Polar metabolites in wild-type Saccharomyces cerevisiae BY4743 cells growing on glucose

Diploid BY4743 yeast carrying an empty plasmid were grown in synthetic complete medium with 2% glucose and extracted with boiling ethanol. Extracts were measured against a targeted list of about thirty polar metabolites by hydrophilic interaction chromatography and Orbitrap mass spectrometry. BY4743 is auxotrophic for leucine, histidine and uracil.

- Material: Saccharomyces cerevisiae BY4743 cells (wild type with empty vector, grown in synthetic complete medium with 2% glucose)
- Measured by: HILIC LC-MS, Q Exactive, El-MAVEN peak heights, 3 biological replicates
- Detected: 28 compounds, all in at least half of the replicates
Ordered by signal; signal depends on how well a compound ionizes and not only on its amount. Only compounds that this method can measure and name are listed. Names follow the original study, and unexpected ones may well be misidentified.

1. Leucine
2. Glutamic acid
3. Lysine
4. Aspartic acid
5. Hypoxanthine
6. Adenine
7. Arginine
8. Fructose 1,6-bisphosphate
9. Valine
10. Alanine
11. Fructose 6-phosphate
12. Citric acid
13. Glutathione disulfide
14. Acetoacetic acid
15. Glutamine
16. Uracil
17. Succinic acid
18. Fumaric acid
19. Inosine
20. Asparagine
21. Pyruvic acid
22. 2-Oxoglutaric acid
23. ATP
24. Glucose
25. Mannose or Fructose
26. Malic acid
27. Adenosine
28. Coenzyme A

Free amino acids lead the list, with leucine, glutamate, lysine and aspartate at the top. Glutamate is a major nitrogen store in yeast, and leucine is taken up from the medium by this auxotrophic strain.